Macaca mulatta DAG1, Dystroglycan 1

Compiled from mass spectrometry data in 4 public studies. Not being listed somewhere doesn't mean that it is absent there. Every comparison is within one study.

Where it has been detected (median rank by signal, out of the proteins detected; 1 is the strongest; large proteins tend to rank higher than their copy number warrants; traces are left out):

• cerebrospinal fluid [no. 120 of 750 (1 study)]
• seminal plasma [no. 240 of 1600 (1 study)]
• heart [no. 500 of 3300 (1 study)]
• aortic arch [no. 630 of 4800 (1 study)]
• carotid artery [no. 670 of 4500 (1 study)]
• lung [no. 1200 of 6200 (1 study)]
• ovary [no. 1100 of 4400 (1 study)]
• cecum [no. 1400 of 6500 (1 study)]
• femoral artery [no. 1000 of 3500 (1 study)]
• uterus [no. 1300 of 4800 (1 study)]
• skin of back [no. 1400 of 5300 (1 study)]
• thyroid gland [no. 1400 of 5000 (1 study)]
• femoral vein [no. 1200 of 3300 (1 study)]
• facial skin [no. 1300 of 3400 (1 study)]
• pancreas [no. 1600 of 5300 (1 study)]
• pituitary gland [no. 2100 of 7200 (1 study)]
• skeletal muscle [no. 1100 of 2000 (1 study)]
• adrenal gland [no. 2200 of 7100 (1 study)]
• fallopian tube [no. 2100 of 6400 (1 study)]
• stomach [no. 2300 of 6600 (1 study)]
• spleen [no. 2300 of 6400 (1 study)]
• ileocecum [no. 2200 of 5300 (1 study)]
• duodenum [no. 2400 of 5900 (1 study)]
• superior temporal gyrus [no. 2900 of 6000 (1 study)]
• frontal pole [no. 3000 of 6000 (1 study)]
• kidney [no. 3100 of 5900 (1 study)]
• hippocampus [no. 3200 of 5800 (1 study)]
• hypothalamus [no. 3500 of 6100 (1 study)]
• liver [no. 3100 of 4900 (1 study)]
• supramarginal gyrus [no. 4000 of 6200 (1 study)]

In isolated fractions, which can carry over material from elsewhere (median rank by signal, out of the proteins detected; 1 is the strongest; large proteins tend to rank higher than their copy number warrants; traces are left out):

• amniotic fluid, depleted of abundant proteins [no. 130 of 1300 (1 study)]